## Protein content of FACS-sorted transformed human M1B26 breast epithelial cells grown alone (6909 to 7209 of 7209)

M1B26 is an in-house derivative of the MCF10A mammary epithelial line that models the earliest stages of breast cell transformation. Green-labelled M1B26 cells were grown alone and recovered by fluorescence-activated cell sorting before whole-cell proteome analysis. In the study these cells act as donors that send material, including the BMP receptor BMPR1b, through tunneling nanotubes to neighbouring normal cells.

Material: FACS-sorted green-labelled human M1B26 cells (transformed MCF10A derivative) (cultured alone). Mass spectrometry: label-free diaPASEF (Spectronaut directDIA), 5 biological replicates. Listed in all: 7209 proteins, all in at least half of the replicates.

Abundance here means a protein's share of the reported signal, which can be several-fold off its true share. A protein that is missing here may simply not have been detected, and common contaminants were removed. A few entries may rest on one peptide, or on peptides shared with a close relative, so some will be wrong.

| rank | gene name | description | amount (ppm) |
| --- | --- | --- | --- |
| 6909 | CNTNAP1 | Contactin-associated protein 1 | 3.6 |
| 6910 | SNX13 | Sorting nexin-13 | 3.6 |
| 6911 | FAM117B | Protein FAM117B | 3.6 |
| 6912 | TIMM9 | Mitochondrial import inner membrane translocase subunit Tim9 | 3.6 |
| 6913 | NBR1 | Next to BRCA1 gene 1 protein | 3.6 |
| 6914 | MINDY1 | Ubiquitin carboxyl-terminal hydrolase MINDY-1 | 3.6 |
| 6915 | SSX2IP | Afadin- and alpha-actinin-binding protein | 3.6 |
| 6916 | ATP1A3 | Sodium/potassium-transporting ATPase subunit alpha-3 | 3.6 |
| 6917 | KLHL5 | Kelch-like protein 5 | 3.6 |
| 6918 | RIN3 | Ras and Rab interactor 3 | 3.6 |
| 6919 | TBC1D7 | TBC1 domain family member 7 | 3.6 |
| 6920 | GGNBP2 | Gametogenetin-binding protein 2 | 3.6 |
| 6921 | COL4A5 | Collagen alpha-5(IV) chain | 3.6 |
| 6922 | NAB1 | NGFI-A-binding protein 1 | 3.5 |
| 6923 | SH3TC1 | SH3 domain and tetratricopeptide repeat-containing protein 1 | 3.5 |
| 6924 | IGFBP7 | Insulin-like growth factor-binding protein 7 | 3.5 |
| 6925 | PYGO2 | Pygopus homolog 2 | 3.5 |
| 6926 | CCNT2 | Cyclin-T2 | 3.5 |
| 6927 | KLHL26 | Kelch-like protein 26 | 3.5 |
| 6928 | LCOR | Ligand-dependent corepressor | 3.5 |
| 6929 | WDR19 | WD repeat-containing protein 19 | 3.5 |
| 6930 | ARFGEF3 | Brefeldin A-inhibited guanine nucleotide-exchange protein 3 | 3.5 |
| 6931 | SETD1A | Histone-lysine N-methyltransferase SETD1A | 3.5 |
| 6932 | PRDM10 | PR domain zinc finger protein 10 | 3.5 |
| 6933 | IRF9 | Interferon regulatory factor 9 | 3.5 |
| 6934 | IQGAP2 | Ras GTPase-activating-like protein IQGAP2 | 3.5 |
| 6935 | TAF3 | Transcription initiation factor TFIID subunit 3 | 3.5 |
| 6936 | KANSL2 | KAT8 regulatory NSL complex subunit 2 | 3.5 |
| 6937 | YAE1 | Protein YAE1 homolog | 3.5 |
| 6938 | SIKE1 | Suppressor of IKBKE 1 | 3.5 |
| 6939 | ZNF592 | Zinc finger protein 592 | 3.5 |
| 6940 | ZMYM1 | Zinc finger MYM-type protein 1 | 3.5 |
| 6941 | CASC3 | Protein CASC3 | 3.4 |
| 6942 | PCNT | Pericentrin | 3.4 |
| 6943 | DIS3L | DIS3-like exonuclease 1 | 3.4 |
| 6944 | RBBP8 | DNA endonuclease RBBP8 | 3.4 |
| 6945 | BAZ2B | Bromodomain adjacent to zinc finger domain protein 2B | 3.4 |
| 6946 | PXDN | Peroxidasin homolog | 3.4 |
| 6947 | ASH1L | Histone-lysine N-methyltransferase ASH1L | 3.4 |
| 6948 | FBLN1 | Fibulin-1 | 3.4 |
| 6949 | SCYL3 | Protein-associating with the carboxyl-terminal domain of ezrin | 3.4 |
| 6950 | TEPSIN | AP-4 complex accessory subunit Tepsin | 3.4 |
| 6951 | GRK6 | G protein-coupled receptor kinase 6 | 3.3 |
| 6952 | AGTPBP1 | Cytosolic carboxypeptidase 1 | 3.3 |
| 6953 | DUSP1 | Dual specificity protein phosphatase 1 | 3.3 |
| 6954 | ANK2 | Ankyrin-2 | 3.3 |
| 6955 | NUDT18 | 8-oxo-dGDP phosphatase NUDT18 | 3.3 |
| 6956 | SEMA3C | Semaphorin-3C | 3.3 |
| 6957 | POLL | DNA polymerase lambda | 3.3 |
| 6958 | GCHFR | GTP cyclohydrolase 1 feedback regulatory protein | 3.3 |
| 6959 | SSH1 | Protein phosphatase Slingshot homolog 1 | 3.3 |
| 6960 | MGA | MAX gene-associated protein | 3.3 |
| 6961 | GLIPR2 | Golgi-associated plant pathogenesis-related protein 1 | 3.3 |
| 6962 | SP2 | Transcription factor Sp2 | 3.3 |
| 6963 | TRIM22 | E3 ubiquitin-protein ligase TRIM22 | 3.3 |
| 6964 | IRS1 | Insulin receptor substrate 1 | 3.3 |
| 6965 | ZNF146 | Zinc finger protein OZF | 3.3 |
| 6966 | SHROOM3 | Protein Shroom3 | 3.2 |
| 6967 | USP1 | Ubiquitin carboxyl-terminal hydrolase 1 | 3.2 |
| 6968 | ICE1 | Little elongation complex subunit 1 | 3.2 |
| 6969 | CMTM6 | CKLF-like MARVEL transmembrane domain-containing protein 6 | 3.2 |
| 6970 | TLE5 | TLE family member 5 | 3.2 |
| 6971 | RPUSD1 | RNA pseudouridylate synthase domain-containing protein 1 | 3.2 |
| 6972 | POLR1H | DNA-directed RNA polymerase I subunit RPA12 | 3.2 |
| 6973 | WASH6P | WAS protein family homolog 6 | 3.2 |
| 6974 | HJURP | Holliday junction recognition protein | 3.2 |
| 6975 | SPATA20 | Spermatogenesis-associated protein 20 | 3.2 |
| 6976 | KLHL22 | Kelch-like protein 22 | 3.2 |
| 6977 | NDUFAB1 | Acyl carrier protein, mitochondrial | 3.2 |
| 6978 | CLCN6 | H(+)/Cl(-) exchange transporter 6 | 3.2 |
| 6979 | FAM111B | Serine protease FAM111B | 3.2 |
| 6980 | ADCY9 | Adenylate cyclase type 9 | 3.2 |
| 6981 | CEP250 | Centrosome-associated protein CEP250 | 3.2 |
| 6982 | OIP5 | Protein Mis18-beta | 3.1 |
| 6983 | ABL1 | Tyrosine-protein kinase ABL1 | 3.1 |
| 6984 | PACC1 | Proton-activated chloride channel | 3.1 |
| 6985 | SLC29A2 | Equilibrative nucleoside transporter 2 | 3.1 |
| 6986 | ZNF292 | Zinc finger protein 292 | 3.1 |
| 6987 | CCNDBP1 | Cyclin-D1-binding protein 1 | 3.1 |
| 6988 | PJA2 | E3 ubiquitin-protein ligase Praja-2 | 3.1 |
| 6989 | OBI1 | ORC ubiquitin ligase 1 | 3.1 |
| 6990 | ABITRAM | Protein Abitram | 3.1 |
| 6991 | GANC | Neutral alpha-glucosidase C | 3.1 |
| 6992 | CRBN | Protein cereblon | 3.1 |
| 6993 | GTSE1 | G2 and S phase-expressed protein 1 | 3.1 |
| 6994 | DFFB | DNA fragmentation factor subunit beta | 3.1 |
| 6995 | IL17RA | Interleukin-17 receptor A | 3.1 |
| 6996 | MAP3K5 | Mitogen-activated protein kinase kinase kinase 5 | 3.1 |
| 6997 | MBD4 | Methyl-CpG-binding domain protein 4 | 3 |
| 6998 | DUS4L | tRNA-dihydrouridine(20a/20b) synthase [NAD(P)+]-like | 3 |
| 6999 | FAAP100 | Fanconi anemia core complex-associated protein 100 | 3 |
| 7000 | SLC35E1 | Solute carrier family 35 member E1 | 3 |
| 7001 | ZNF395 | Zinc finger protein 395 | 3 |
| 7002 | CHCHD7 | Coiled-coil-helix-coiled-coil-helix domain-containing protein 7 | 3 |
| 7003 | SIN3B | Paired amphipathic helix protein Sin3b | 3 |
| 7004 | MTCL2 | Microtubule cross-linking factor 2 | 3 |
| 7005 | MARK1 | Serine/threonine-protein kinase MARK1 | 3 |
| 7006 | PACS2 | Phosphofurin acidic cluster sorting protein 2 | 3 |
| 7007 | ZFYVE27 | Protrudin | 3 |
| 7008 | GGT5 | Glutathione hydrolase 5 proenzyme | 3 |
| 7009 | VAMP4 | Vesicle-associated membrane protein 4 | 2.9 |
| 7010 | UBE2C | Ubiquitin-conjugating enzyme E2 C | 2.9 |
| 7011 | TCEAL4 | Transcription elongation factor A protein-like 4 | 2.9 |
| 7012 | PGM5 | Phosphoglucomutase-like protein 5 | 2.9 |
| 7013 | NFIL3 | Nuclear factor interleukin-3-regulated protein | 2.9 |
| 7014 | BLTP3B | Bridge-like lipid transfer protein family member 3B | 2.9 |
| 7015 | MKRN1 | E3 ubiquitin-protein ligase makorin-1 | 2.9 |
| 7016 | PIK3CD | Phosphatidylinositol 4,5-bisphosphate 3-kinase catalytic subunit delta isoform | 2.9 |
| 7017 | KLHL7 | Kelch-like protein 7 | 2.8 |
| 7018 | RFXAP | Regulatory factor X-associated protein | 2.8 |
| 7019 | SASH1 | SAM and SH3 domain-containing protein 1 | 2.8 |
| 7020 | KDM8 | Bifunctional peptidase and arginyl-hydroxylase JMJD5 | 2.8 |
| 7021 | TRIM41 | E3 ubiquitin-protein ligase TRIM41 | 2.8 |
| 7022 | TSPAN31 | Tetraspanin-31 | 2.8 |
| 7023 | ELAPOR2 | Endosome/lysosome-associated apoptosis and autophagy regulator family member 2 | 2.8 |
| 7024 | WDR62 | WD repeat-containing protein 62 | 2.8 |
| 7025 | GGACT | Gamma-glutamylaminecyclotransferase | 2.8 |
| 7026 | ISOC2 | Isochorismatase domain-containing protein 2 | 2.8 |
| 7027 | PHLPP1 | PH domain leucine-rich repeat-containing protein phosphatase 1 | 2.8 |
| 7028 | RC3H1 | Roquin-1 | 2.8 |
| 7029 | TXN2 | Thioredoxin, mitochondrial | 2.8 |
| 7030 | HECTD4 | Probable E3 ubiquitin-protein ligase HECTD4 | 2.8 |
| 7031 | RGL2 | Ral guanine nucleotide dissociation stimulator-like 2 | 2.8 |
| 7032 | LYST | Lysosomal-trafficking regulator | 2.7 |
| 7033 | NOTCH2NLR/NOTCH2NLB/NOTCH2NLC/… | Notch homolog 2 N-terminal-like protein R | 2.7 |
| 7034 | DDAH2 | Putative hydrolase DDAH2 | 2.7 |
| 7035 | YY1AP1 | YY1-associated protein 1 | 2.7 |
| 7036 | DSTYK | Dual serine/threonine and tyrosine protein kinase | 2.7 |
| 7037 | SMIM8 | Small integral membrane protein 8 | 2.7 |
| 7038 | LY6K | Lymphocyte antigen 6K | 2.7 |
| 7039 | TNIK | TRAF2 and NCK-interacting protein kinase | 2.7 |
| 7040 | NCOA1 | Nuclear receptor coactivator 1 | 2.7 |
| 7041 | ENTR1 | Endosome-associated-trafficking regulator 1 | 2.7 |
| 7042 | KLHL18 | Kelch-like protein 18 | 2.7 |
| 7043 | RAB40C | Ras-related protein Rab-40C | 2.7 |
| 7044 | ARHGEF37 | Rho guanine nucleotide exchange factor 37 | 2.6 |
| 7045 | ARL13B | ADP-ribosylation factor-like protein 13B | 2.6 |
| 7046 | DCBLD1 | Discoidin, CUB and LCCL domain-containing protein 1 | 2.6 |
| 7047 | JPH2 | Junctophilin-2 | 2.6 |
| 7048 | NGRN | Neugrin | 2.6 |
| 7049 | MTFR1L | Mitochondrial fission regulator 1-like | 2.6 |
| 7050 | PHF1 | PHD finger protein 1 | 2.6 |
| 7051 | MLLT10 | Protein AF-10 | 2.6 |
| 7052 | RLF | Zinc finger protein Rlf | 2.6 |
| 7053 | AKAP7 | A-kinase anchor protein 7 isoform gamma | 2.6 |
| 7054 | CCDC152 | Coiled-coil domain-containing protein 152 | 2.6 |
| 7055 | LARP6 | La-related protein 6 | 2.6 |
| 7056 | SH2B1 | SH2B adapter protein 1 | 2.5 |
| 7057 | C16orf87 | UPF0547 protein C16orf87 | 2.5 |
| 7058 | USP30 | Ubiquitin carboxyl-terminal hydrolase 30 | 2.5 |
| 7059 | BIRC3 | Baculoviral IAP repeat-containing protein 3 | 2.5 |
| 7060 | ZNF511 | Zinc finger protein 511 | 2.5 |
| 7061 | TTC8 | Tetratricopeptide repeat protein 8 | 2.5 |
| 7062 | JUN | Transcription factor Jun | 2.5 |
| 7063 | BICRA | BRD4-interacting chromatin-remodeling complex-associated protein | 2.5 |
| 7064 | ZNHIT1 | Zinc finger HIT domain-containing protein 1 | 2.5 |
| 7065 | ARHGAP21 | Rho GTPase-activating protein 21 | 2.5 |
| 7066 | YAF2 | YY1-associated factor 2 | 2.5 |
| 7067 | FBN2 | Fibrillin-2 | 2.4 |
| 7068 | SLC22A4 | Solute carrier family 22 member 4 | 2.4 |
| 7069 | DTWD1 | tRNA-uridine aminocarboxypropyltransferase 1 | 2.4 |
| 7070 | ITGB1BP1 | Integrin beta-1-binding protein 1 | 2.4 |
| 7071 | TXNDC11 | Thioredoxin domain-containing protein 11 | 2.4 |
| 7072 | KPTN | KICSTOR complex protein kaptin | 2.4 |
| 7073 | HMGN2 | Non-histone chromosomal protein HMG-17 | 2.4 |
| 7074 | ANAPC11 | Anaphase-promoting complex subunit 11 | 2.4 |
| 7075 | ATAD5 | ATPase family AAA domain-containing protein 5 | 2.4 |
| 7076 | SRGAP3 | SLIT-ROBO Rho GTPase-activating protein 3 | 2.4 |
| 7077 | TMEM131L | Transmembrane protein 131-like | 2.4 |
| 7078 | PRKD1 | Serine/threonine-protein kinase D1 | 2.4 |
| 7079 | MYO5C | Unconventional myosin-Vc | 2.4 |
| 7080 | PDZD7 | PDZ domain-containing protein 7 | 2.4 |
| 7081 | RFX7 | DNA-binding protein RFX7 | 2.4 |
| 7082 | CFAP410 | Cilia- and flagella-associated protein 410 | 2.3 |
| 7083 | ZNF330 | Zinc finger protein 330 | 2.3 |
| 7084 | TRMT13 | tRNA:m(4)X modification enzyme TRM13 homolog | 2.3 |
| 7085 | ZCCHC2 | Zinc finger CCHC domain-containing protein 2 | 2.3 |
| 7086 | TAB3 | TGF-beta-activated kinase 1 and MAP3K7-binding protein 3 | 2.3 |
| 7087 | POMT2 | Protein O-mannosyl-transferase 2 | 2.3 |
| 7088 | TMEM50A | Transmembrane protein 50A | 2.3 |
| 7089 | PLEKHM2 | Pleckstrin homology domain-containing family M member 2 | 2.3 |
| 7090 | PMF1 | Polyamine-modulated factor 1 | 2.3 |
| 7091 | F8A1 | 40-kDa huntingtin-associated protein | 2.3 |
| 7092 | COL12A1 | Collagen alpha-1(XII) chain | 2.3 |
| 7093 | HOXA5 | Homeobox protein Hox-A5 | 2.3 |
| 7094 | BCL2L12 | Bcl-2-like protein 12 | 2.3 |
| 7095 | TRAF6 | TNF receptor-associated factor 6 | 2.3 |
| 7096 | CMC4 | Cx9C motif-containing protein 4 | 2.3 |
| 7097 | ABHD5 | 1-acylglycerol-3-phosphate O-acyltransferase ABHD5 | 2.3 |
| 7098 | SUFU | Suppressor of fused homolog | 2.2 |
| 7099 | RAB31 | Ras-related protein Rab-31 | 2.2 |
| 7100 | SCAI | Protein SCAI | 2.2 |
| 7101 | GRB10 | Growth factor receptor-bound protein 10 | 2.2 |
| 7102 | NCOA2 | Nuclear receptor coactivator 2 | 2.2 |
| 7103 | ULBP3 | UL16-binding protein 3 | 2.2 |
| 7104 | ARHGEF17 | Rho guanine nucleotide exchange factor 17 | 2.2 |
| 7105 | TIPIN | TIMELESS-interacting protein | 2.2 |
| 7106 | TULP3 | Tubby-related protein 3 | 2.2 |
| 7107 | OCC1 | Overexpressed in colon carcinoma 1 protein | 2.2 |
| 7108 | GTPBP2 | GTP-binding protein 2 | 2.1 |
| 7109 | MELK | Maternal embryonic leucine zipper kinase | 2.1 |
| 7110 | CCDC9B | Coiled-coil domain-containing protein 9B | 2.1 |
| 7111 | POLI | DNA polymerase iota | 2.1 |
| 7112 | ERCC6L2-AS1 | Putative uncharacterized protein ERCC6L2-AS1 | 2.1 |
| 7113 | PAM | Peptidyl-glycine alpha-amidating monooxygenase | 2.1 |
| 7114 | RAP2A | Ras-related protein Rap-2a | 2.1 |
| 7115 | THAP4 | Peroxynitrite isomerase THAP4 | 2 |
| 7116 | SCNN1G | Epithelial sodium channel subunit gamma | 2 |
| 7117 | METAP1D | Methionine aminopeptidase 1D, mitochondrial | 2 |
| 7118 | PAAT | ATPase PAAT | 2 |
| 7119 | ZNF217 | Zinc finger protein 217 | 2 |
| 7120 | STARD10 | START domain-containing protein 10 | 2 |
| 7121 | SCLT1 | Sodium channel and clathrin linker 1 | 2 |
| 7122 | RNF13 | E3 ubiquitin-protein ligase RNF13 | 2 |
| 7123 | DIPK1A | Divergent protein kinase domain 1A | 1.9 |
| 7124 | TTC39B | Tetratricopeptide repeat protein 39B | 1.9 |
| 7125 | DHX40 | Probable ATP-dependent RNA helicase DHX40 | 1.9 |
| 7126 | STEAP1B | STEAP family member 1B | 1.9 |
| 7127 | ELOF1 | Transcription elongation factor 1 homolog | 1.9 |
| 7128 | CHST3 | Carbohydrate sulfotransferase 3 | 1.9 |
| 7129 | PLEKHG5 | Pleckstrin homology domain-containing family G member 5 | 1.9 |
| 7130 | AP5Z1 | AP-5 complex subunit zeta-1 | 1.9 |
| 7131 | GZF1 | GDNF-inducible zinc finger protein 1 | 1.9 |
| 7132 | INO80C | INO80 complex subunit C | 1.9 |
| 7133 | FBXL17 | F-box/LRR-repeat protein 17 | 1.9 |
| 7134 | MIB2 | E3 ubiquitin-protein ligase MIB2 | 1.9 |
| 7135 | TIMM8B | Mitochondrial import inner membrane translocase subunit Tim8 B | 1.9 |
| 7136 | ANO8 | Anoctamin-8 | 1.8 |
| 7137 | LMO4 | LIM domain transcription factor LMO4 | 1.8 |
| 7138 | SESN1 | Sestrin-1 | 1.8 |
| 7139 | HEXIM2 | Protein HEXIM2 | 1.8 |
| 7140 | EPHB3 | Ephrin type-B receptor 3 | 1.8 |
| 7141 | CCDC186 | Coiled-coil domain-containing protein 186 | 1.8 |
| 7142 | PLXND1 | Plexin-D1 | 1.8 |
| 7143 | NDFIP2 | NEDD4 family-interacting protein 2 | 1.8 |
| 7144 | DTX2 | Probable E3 ubiquitin-protein ligase DTX2 | 1.8 |
| 7145 | CEP152 | Centrosomal protein of 152 kDa | 1.8 |
| 7146 | GPN3 | GPN-loop GTPase 3 | 1.7 |
| 7147 | PSD2 | PH and SEC7 domain-containing protein 2 | 1.7 |
| 7148 | ELOVL6 | Very long chain fatty acid elongase 6 | 1.7 |
| 7149 | USP46 | Ubiquitin carboxyl-terminal hydrolase 46 | 1.7 |
| 7150 | PPP1R13B | Apoptosis-stimulating of p53 protein 1 | 1.7 |
| 7151 | ZFP64 | Zinc finger protein 64 | 1.7 |
| 7152 | RBL1 | Retinoblastoma-like protein 1 | 1.6 |
| 7153 | KANSL1 | KAT8 regulatory NSL complex subunit 1 | 1.6 |
| 7154 | SF3B5 | Splicing factor 3B subunit 5 | 1.6 |
| 7155 | TMUB2 | Transmembrane and ubiquitin-like domain-containing protein 2 | 1.6 |
| 7156 | HERPUD1 | Homocysteine-responsive endoplasmic reticulum-resident ubiquitin-like domain member 1 protein | 1.6 |
| 7157 | ASNSD1 | Asparagine synthetase domain-containing protein 1 | 1.6 |
| 7158 | TMEM128 | Transmembrane protein 128 | 1.5 |
| 7159 | PLA2G4B/JMJD7 | Cytosolic phospholipase A2 beta | 1.5 |
| 7160 | P2RY6 | P2Y purinoceptor 6 | 1.4 |
| 7161 | SRR | Serine racemase | 1.4 |
| 7162 | PDE8A | High affinity cAMP-specific and IBMX-insensitive 3',5'-cyclic phosphodiesterase 8A | 1.4 |
| 7163 | SLC35A1 | CMP-sialic acid transporter | 1.4 |
| 7164 | POLK | DNA polymerase kappa | 1.4 |
| 7165 | TRIM36 | E3 ubiquitin-protein ligase TRIM36 | 1.3 |
| 7166 | ZDHHC12 | Palmitoyltransferase ZDHHC12 | 1.3 |
| 7167 | ZMAT5 | Zinc finger matrin-type protein 5 | 1.3 |
| 7168 | CRABP2 | Cellular retinoic acid-binding protein 2 | 1.3 |
| 7169 | OTUD5 | OTU domain-containing protein 5 | 1.3 |
| 7170 | MFSD14A | Hippocampus abundant transcript 1 protein | 1.3 |
| 7171 | KLF5 | Krueppel-like factor 5 | 1.3 |
| 7172 | WIPI1 | WD repeat domain phosphoinositide-interacting protein 1 | 1.3 |
| 7173 | PRKD3 | Serine/threonine-protein kinase D3 | 1.3 |
| 7174 | FUT3/FUT6/FUT5 | 3-galactosyl-N-acetylglucosaminide 4-alpha-L-fucosyltransferase FUT3 | 1.3 |
| 7175 | GKAP1 | G kinase-anchoring protein 1 | 1.2 |
| 7176 | MBIP | MAP3K12-binding inhibitory protein 1 | 1.2 |
| 7177 | CENPS | Centromere protein S | 1.2 |
| 7178 | PTOV1 | Prostate tumor-overexpressed gene 1 protein | 1.2 |
| 7179 | FOXJ2 | Forkhead box protein J2 | 1.2 |
| 7180 | ING1 | Inhibitor of growth protein 1 | 1.1 |
| 7181 | EVL | Ena/VASP-like protein | 1 |
| 7182 | MFSD8 | Major facilitator superfamily domain-containing protein 8 | 1 |
| 7183 | RNF149 | E3 ubiquitin-protein ligase RNF149 | 1 |
| 7184 | SLC2A13 | Proton myo-inositol cotransporter | 1 |
| 7185 | MSL3 | MSL complex subunit 3 | 0.98 |
| 7186 | CEP112 | Centrosomal protein of 112 kDa | 0.97 |
| 7187 | WASHC2C | WASH complex subunit 2C | 0.95 |
| 7188 | EPM2AIP1 | EPM2A-interacting protein 1 | 0.94 |
| 7189 | SLC39A7 | Zinc transporter SLC39A7 | 0.93 |
| 7190 | FCHSD1 | F-BAR and double SH3 domains protein 1 | 0.88 |
| 7191 | ORMDL3 | ORM1-like protein 3 | 0.87 |
| 7192 | LTBP1 | Latent-transforming growth factor beta-binding protein 1 | 0.83 |
| 7193 | ABHD18 | Protein ABHD18 | 0.81 |
| 7194 | ZDHHC7 | Palmitoyltransferase ZDHHC7 | 0.81 |
| 7195 | RYBP | RING1 and YY1-binding protein | 0.8 |
| 7196 | USP12 | Ubiquitin carboxyl-terminal hydrolase 12 | 0.8 |
| 7197 | ANKRD11 | Ankyrin repeat domain-containing protein 11 | 0.78 |
| 7198 | RINL | Ras and Rab interactor-like protein | 0.74 |
| 7199 | MT1X | Metallothionein-1X | 0.72 |
| 7200 | ARHGAP26 | Rho GTPase-activating protein 26 | 0.72 |
| 7201 | ODF2 | Outer dense fiber protein 2 | 0.71 |
| 7202 | LRRC74A | Leucine-rich repeat-containing protein 74A | 0.67 |
| 7203 | JAG1 | Protein jagged-1 | 0.56 |
| 7204 | UCK1 | Uridine-cytidine kinase 1 | 0.56 |
| 7205 | CSNK1G1 | Casein kinase I isoform gamma-1 | 0.55 |
| 7206 | POM121C | Nuclear envelope pore membrane protein POM 121C | 0.52 |
| 7207 | TUBE1 | Tubulin epsilon chain | 0.47 |
| 7208 | PID1 | PTB-containing, cubilin and LRP1-interacting protein | 0.29 |
| 7209 | CAV2 | Caveolin-2 | 0.16 |